# Mus musculus Trarg1 (Trafficking regulator of GLUT4 1)

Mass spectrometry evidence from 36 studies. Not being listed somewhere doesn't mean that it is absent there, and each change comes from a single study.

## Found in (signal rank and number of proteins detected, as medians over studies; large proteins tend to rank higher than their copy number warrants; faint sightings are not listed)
- gonadal white adipocytes [no. 440 of 7600 (1 study)]
- visceral adipose tissue [no. 860 of 6300 (2 studies, 740 to 980)]
- subcutaneous adipose tissue [no. 860 of 6200 (2 studies, 650 to 1100)]
- gonadal adipose tissue [no. 1300 of 6400 (1 study)]
- brown adipose tissue [no. 1100 of 4600 (9 studies, middle half 900 to 1400)]
- epididymal white adipose tissue [no. 1200 of 4800 (5 studies, 720 to 1800)]
- subcutaneous white adipose tissue [no. 1500 of 6100 (3 studies, 1400 to 1800)]
- dorsal root ganglion [no. 1700 of 7900 (3 studies, 1400 to 3400)]
- retina [no. 2500 of 6300 (2 studies, 2000 to 3000)]
- mammary xenograft tumor (Homo sapiens with Mus musculus) [no. 3300 of 8100 (1 study)]
- adipose tissue [no. 3100 of 6500 (1 study)]
- neural retina [no. 2800 of 5300 (1 study)]
- sciatic nerve [no. 3700 of 6700 (4 studies, 2800 to 4500)]
- kidney glomerulus [no. 4700 of 8800 (1 study)]

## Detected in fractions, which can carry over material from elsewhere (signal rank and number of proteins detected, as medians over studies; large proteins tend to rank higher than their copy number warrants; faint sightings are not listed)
- gonadal white adipocytes, culture medium [no. 1100 of 6900 (1 study)]
- brown adipose tissue, mitochondria [no. 960 of 4300 (1 study)]
- brain microvessels, microvascular fragments [no. 1500 of 9100 (1 study)]

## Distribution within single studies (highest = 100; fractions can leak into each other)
- gonadal adipose tissue 100, subcutaneous white adipose tissue 84, lung 5
- dorsal root ganglion 100, sciatic nerve 28, dorsal spinal cord 19, paw skin 15

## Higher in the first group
- obese vs lean mice, ultracentrifugation-isolated AdEVs, in adipocyte-derived extracellular vesicles from epididymal white adipose tissue of male C57BL/6J mice, isolated by ultracentrifugation: 3x (n=4)
- high-fat diet vs normal chow diet, in interscapular brown adipose tissue of mice: 1.5x (n=4)
- high-fat diet-induced obesity vs chow-fed control, in inguinal white adipose tissue of adult male C57BL/6J mice: 1.9x (n=5)

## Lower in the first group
- spared nerve injury vs sham, 14 days after surgery, in L3-5 dorsal root ganglia of 4-week-old male mice: 1.6x (n=6)
- medium from Atg7 knockout adipocytes vs medium from wild type adipocytes, both on high-fat diet, in medium conditioned for 24 h by gonadal white adipose tissue adipocytes from high-fat-diet-fed mice: 2.7x (n=4)
- bleomycin (21 days) vs PBS, in wild type, in lung of adult C57BL/6J mice: 1.5x (n=3)
- spared nerve injury vs sham surgery, 14 days after, in sciatic nerve of 4-week-old male mice: 1.9x (n=6)
- imiquimod with vehicle gel vs vehicle gel only, in back skin of adult mice: 1.7x (n=6)

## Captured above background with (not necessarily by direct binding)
- Advillin-Cre TurboID vs Cre-negative control, both given biotin water, in streptavidin pull-downs from L3-L5 dorsal root ganglia of adult mice fed biotin water: 15x (n=8)
- Advillin-Cre TurboID vs Cre-negative control, both given biotin water, in streptavidin pull-downs from plantar paw skin of adult mice fed biotin water: quantified only in TurboID peripheral terminals (n=9)

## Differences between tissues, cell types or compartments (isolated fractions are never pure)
- dorsal spinal cord vs dorsal root ganglia, in Mus musculus: 5.1x lower (n=6)

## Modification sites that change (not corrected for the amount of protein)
- S41 phosphorylation (Q8C838): chronic insulin vs untreated, both insulin-stimulated, in mouse 3T3-L1 adipocytes differentiated in culture: 1.5x lower (n=4)
- S41 phosphorylation (Q8C838): dexamethasone vs untreated, both insulin-stimulated, in mouse 3T3-L1 adipocytes differentiated in culture: 12x lower (n=4)
- S41 phosphorylation (Q8C838): antimycin A vs untreated, both insulin-stimulated, in mouse 3T3-L1 adipocytes differentiated in culture: 1.8x higher (n=4)
- S41 phosphorylation (Q8C838): dexamethasone vs untreated, both unstimulated, in mouse 3T3-L1 adipocytes differentiated in culture: 12x lower (n=4)
- S43 phosphorylation (Q8C838): dexamethasone vs untreated, both insulin-stimulated, in mouse 3T3-L1 adipocytes differentiated in culture: 3.9x lower (n=4)
- S43 phosphorylation (Q8C838): dexamethasone vs untreated, both unstimulated, in mouse 3T3-L1 adipocytes differentiated in culture: 4.3x lower (n=4)
- S56 phosphorylation (Q8C838): dexamethasone vs untreated, both insulin-stimulated, in mouse 3T3-L1 adipocytes differentiated in culture: 3.2x lower (n=4)
- S63 phosphorylation (Q8C838): dexamethasone vs untreated, both insulin-stimulated, in mouse 3T3-L1 adipocytes differentiated in culture: 4.6x lower (n=4)
- S63 phosphorylation (Q8C838): TNF vs untreated, both insulin-stimulated, in mouse 3T3-L1 adipocytes differentiated in culture: 4.3x lower (n=4)
- S70 phosphorylation (Q8C838): insulin stimulation vs no insulin, both untreated, in 3T3-L1 adipocytes differentiated in culture from fibroblasts: 1.6x higher (n=4)
- S70 phosphorylation (Q8C838): dexamethasone vs untreated, both insulin-stimulated, in mouse 3T3-L1 adipocytes differentiated in culture: 3.4x lower (n=4)
- S70 phosphorylation (Q8C838): TNF vs untreated, both insulin-stimulated, in mouse 3T3-L1 adipocytes differentiated in culture: 2.4x lower (n=4)
- S70 phosphorylation (Q8C838): dexamethasone vs untreated, both unstimulated, in mouse 3T3-L1 adipocytes differentiated in culture: 2.3x lower (n=4)
- S72 phosphorylation (Q8C838): LY2090314 (100 nM, 20 min) vs DMSO, in mouse 3T3-L1 adipocytes differentiated in culture: 4.4x lower (n=4)
- S74 phosphorylation (Q8C838): TNF vs untreated, both insulin-stimulated, in mouse 3T3-L1 adipocytes differentiated in culture: 2x lower (n=4)
- S74 phosphorylation (Q8C838): TNF vs untreated, both unstimulated, in mouse 3T3-L1 adipocytes differentiated in culture: 1.7x lower (n=4)
- S79 phosphorylation (Q8C838): insulin (100 nM, 10 min) vs no insulin, in dexamethasone-treated cells, in mouse 3T3-L1 adipocytes differentiated in culture: 1.7x lower (n=4)
- S79 phosphorylation (Q8C838): dexamethasone vs untreated, both insulin-stimulated, in mouse 3T3-L1 adipocytes differentiated in culture: 2.1x lower (n=4)
- S79 phosphorylation (Q8C838): TNF vs untreated, both insulin-stimulated, in mouse 3T3-L1 adipocytes differentiated in culture: 1.9x lower (n=4)
- S79 phosphorylation (Q8C838): dexamethasone vs untreated, both unstimulated, in mouse 3T3-L1 adipocytes differentiated in culture: 1.8x lower (n=4)
- S80 phosphorylation (Q8C838): insulin (100 nM, 10 min) vs no insulin, in dexamethasone-treated cells, in mouse 3T3-L1 adipocytes differentiated in culture: 1.7x lower (n=4)
- S80 phosphorylation (Q8C838): insulin (100 nM, 10 min) vs no insulin, in antimycin A-treated cells, in mouse 3T3-L1 adipocytes differentiated in culture: 2x lower (n=4)
- S80 phosphorylation (Q8C838): dexamethasone vs untreated, both insulin-stimulated, in mouse 3T3-L1 adipocytes differentiated in culture: 2x lower (n=4)
- S80 phosphorylation (Q8C838): TNF vs untreated, both insulin-stimulated, in mouse 3T3-L1 adipocytes differentiated in culture: 2.6x lower (n=4)
- S80 phosphorylation (Q8C838): dexamethasone vs untreated, both unstimulated, in mouse 3T3-L1 adipocytes differentiated in culture: 1.8x lower (n=4)
- S84 phosphorylation (Q8C838): chronic insulin vs untreated, both insulin-stimulated, in mouse 3T3-L1 adipocytes differentiated in culture: 1.5x higher (n=4)
- S84 phosphorylation (Q8C838): dexamethasone vs untreated, both insulin-stimulated, in mouse 3T3-L1 adipocytes differentiated in culture: 2.3x lower (n=4)
- S84 phosphorylation (Q8C838): TNF vs untreated, both insulin-stimulated, in mouse 3T3-L1 adipocytes differentiated in culture: 1.8x lower (n=4)
- S84 phosphorylation (Q8C838): dexamethasone vs untreated, both unstimulated, in mouse 3T3-L1 adipocytes differentiated in culture: 2.4x lower (n=4)
- S84 phosphorylation (Q8C838): TNF vs untreated, both unstimulated, in mouse 3T3-L1 adipocytes differentiated in culture: 2.5x lower (n=4)
- S85 phosphorylation (Q8C838): chronic insulin vs untreated, both insulin-stimulated, in mouse 3T3-L1 adipocytes differentiated in culture: 1.5x higher (n=4)
- S85 phosphorylation (Q8C838): dexamethasone vs untreated, both insulin-stimulated, in mouse 3T3-L1 adipocytes differentiated in culture: 2.2x lower (n=4)
- S85 phosphorylation (Q8C838): TNF vs untreated, both insulin-stimulated, in mouse 3T3-L1 adipocytes differentiated in culture: 1.8x lower (n=4)
- S85 phosphorylation (Q8C838): dexamethasone vs untreated, both unstimulated, in mouse 3T3-L1 adipocytes differentiated in culture: 2.4x lower (n=4)
- S85 phosphorylation (Q8C838): TNF vs untreated, both unstimulated, in mouse 3T3-L1 adipocytes differentiated in culture: 2.4x lower (n=4)
- T15 phosphorylation (Q8C838): dexamethasone vs untreated, both unstimulated, in mouse 3T3-L1 adipocytes differentiated in culture: 2.8x lower (n=4)